Fnip2, Folliculin interacting protein 2 in Rattus norvegicus [A0A0G2JUW9]

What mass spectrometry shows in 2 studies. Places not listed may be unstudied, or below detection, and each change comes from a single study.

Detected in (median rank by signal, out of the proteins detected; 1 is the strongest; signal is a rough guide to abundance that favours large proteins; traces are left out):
- INS-1E cells [no. 6400 of 10000 (1 study)]

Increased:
- rat alveolar macrophage NR8383 cells | iE-DAP with CDX vs iE-DAP alone | 3.2-fold (n=4)

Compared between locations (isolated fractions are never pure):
- Rattus norvegicus INS-1E cells | cytoplasm vs total lysate | 1.6-fold higher (n=3)